# PSMB7 – Proteasome subunit beta type-7, Sus scrofa

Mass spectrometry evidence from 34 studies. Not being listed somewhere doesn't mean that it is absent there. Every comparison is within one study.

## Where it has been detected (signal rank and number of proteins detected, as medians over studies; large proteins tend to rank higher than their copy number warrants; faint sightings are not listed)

fermented sausage (Sus scrofa with Lactococcus lactis) | no. 190 of 1900 (1 study)
pancreatic ductal organoids | no. 720 of 8300 (1 study)
breast | no. 380 of 2200 (1 study)
endometrium | no. 670 of 5100 (1 study)
lung | no. 640 of 4600 (1 study)
pancreas | no. 770 of 6500 (2 studies, 590 to 950)
liver | no. 830 of 5600 (1 study)
left ventricle | no. 860 of 5000 (1 study)
left atrium | no. 900 of 5200 (1 study)
longissimus dorsi muscle | no. 890 of 5100 (1 study)
right ventricle | no. 920 of 5000 (1 study)
sperm | no. 590 of 1700 (1 study)
cerebral cortex | no. 1000 of 4600 (1 study)
sperm | no. 660 of 1500 (2 studies, 450 to 860)
right atrium | no. 1200 of 5200 (1 study)
WSL cells | no. 1000 of 3300 (2 studies, 730 to 1300)
lung | no. 1200 of 4200 (2 studies, 1000 to 1400)
skeletal muscle | no. 890 of 2100 (3 studies, 650 to 950)
pituitary gland | no. 1600 of 6400 (1 study)
kidney | no. 1200 of 3300 (1 study)
IPEC-J2 cells (Sus scrofa with Salmonella enterica) | no. 970 of 2100 (1 study)
muscle satellite cells | no. 1100 of 2700 (1 study)
caudate nucleus | no. 1500 of 5100 (1 study)
airway leukocytes | no. 1100 of 2400 (1 study)
anterior pituitary cells | no. 1800 of 6400 (1 study)
adenohypophysis | no. 1200 of 2600 (1 study)
heart left ventricle | no. 1400 of 3500 (1 study)
heart | no. 1100 of 2000 (2 studies, 930 to 1300)
IPEC-J2 cells | no. 1200 of 2000 (1 study)
peripheral blood mononuclear cells | no. 1400 of 2800 (1 study)
lung lower lobe | no. 1600 of 3200 (1 study)
skeletal muscle (thigh) | no. 1200 of 1700 (1 study)
lung upper lobe | no. 1700 of 2900 (1 study)
distal colon | no. 1800 of 3200 (1 study)
duodenum | no. 1900 of 3500 (1 study)
granulosa cells | no. 2100 of 3700 (2 studies, 1400 to 2800)
cecum | no. 2100 of 3500 (1 study)

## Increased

longissimus dorsi muscle of large-body Lijiang pigs | 6 months vs 0 months old, large-body Lijiang pigs | 1.6x (n=3)
longissimus dorsi muscle of small-body Lijiang pigs | 6 months vs 0 months old, small-body Lijiang pigs | 1.7x (n=3)